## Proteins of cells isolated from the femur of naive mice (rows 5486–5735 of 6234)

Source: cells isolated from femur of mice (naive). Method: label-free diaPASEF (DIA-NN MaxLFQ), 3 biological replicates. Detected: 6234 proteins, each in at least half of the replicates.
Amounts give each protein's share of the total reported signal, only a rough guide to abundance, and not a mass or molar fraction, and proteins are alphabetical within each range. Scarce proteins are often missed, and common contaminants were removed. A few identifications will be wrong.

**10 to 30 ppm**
Abcg3; Acp3; Alg5; Ankrd22; Ankrd27; Ap1ar; Apoa2; Arhgap27; Arhgef12; Armc8; Bag4; Bckdk; Birc5; Bub1b; Card11; Casc3.
Ccdc167; Ccdc61; Cdan1; Cdca2; Cdk17; Chlsn; Chmp5; Clca3a1; Clec5a; Cog3; Coq8b; Cpsf4; Cradd; Csf1; Csnk1d/Csnk1e; Csrp3.
Cyp20a1; Dapk2; Daxx; Dda1; Dhx37; Dmac2l; Dnajb12; Dsn1; Dym; E2f2; Esco2; Ets1; Faim; Fam20b; Fam98c; Fars2.
Fcgr1; Fgfr1; Fkbp7; Fuca2; Gbp2; Gemin4; Ggct; Gimap9; Gm50478; Gpx3; Gse1; Gtf3c4; Gtpbp8; Hacd3; Haus8; Hira.
Iap; Iba57; Ift140; Ikbke; Itgb1bp1; Jund; Kdm5a; Khdc4; Kiaa2013; Kif14; Kng1; Lipe; Luzp2; Map4k2; Marchf5; Med14.
Med22; Med9; Mettl7a1; Mgrn1; Mier3; Mis18bp1; Morf4l2; Mrpl47; Mrpl48; Mrps18b; Naa12; Naa30; Naip2; Ndrg2; Ndufaf1; Nedd1.
Ogfrl1; P3h1; Pcdhga5; Pdlim4; Pet117; Phkb; Pik3c3; Plxna1; Pogz; Polr1a; Polr1d; Polr1g; Pramel7; Prelp; Prkci; Prkg2.
Psmc3ip; Pxk; UPF0489 protein C5orf22 homolog (Q8BGC1); UPF0235 protein C15orf40 homolog (Q9CRC3); Ralgapb; Rasal3; Rgs12; Rmnd5a; Rnf128; Scyl3; Sec14l4; Senp1; Slc29a3; Slc35f6; Slc40a1; Slc4a7.
Snapin; Sowahc; Spag17; Spice1; Suds3; Sytl1; Taok1; Tbxas1; Tfb1m; Timd4; Tjp2; Tktl2; Tmem106b; Tmem192; Tmem40; Tmem9b.
Tnrc6a; Trappc13; Trp53i11; Ttyh3; Tusc2; Utp3; Wdr90; Xaf1; Zbtb16; Znf598; Znf668.

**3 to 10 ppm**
A630001G21Rik; Acsf3; Amy1; Araf; Arfgap3; Art4; Asb1; C2cd2; Capn7; Cars2; Cd200; Cebpz; Cep120; Cracd.
Crebbp; Cxcl12; Cyp4b1; Dnajb14; Dusp3; Erich1; Fahd2a; Fam76a; Fap; Fez2; Fgd2; Gba2; Gdpgp1; Glipr1.
Gnpnat1; Gramd1b; Gramd4; Gskip; Gtf3c5; Ing3; Ints14; Ints2; Iscu; Map7; Map7d2; Med1; Med29; Mfn1.
Mkrn2; Mrps35; Mtrfr; Ncoa4; Nfia; Nherf2; Nt5e; Nuf2; Olr1; Orc4; Pan2; Pcmtd2; Pfkfb2; Pi4kb.
Pir; Polr2h; Pon3; Ppan; Ppp2r2d; UPF0538 protein C2orf76 homolog (Q9CRW3); Rad51; Rbpms; Rel; Retreg3; Rex1bd; Rictor; Ring1; Rnf169.
Rrp36; S100a1; Sgk3; Slc20a1; Slc26a11; Slc30a9; Speg; St3gal6; Stambp; Tdrd7; Them6; Timm17b; Tmem120a; Trim11.
Tsc1; Ttk; Ubtd2/Ubtd1; Uckl1; Uevld; Vcan; Vps13b; Vps28; Zmym1; Zmynd11; Znf740.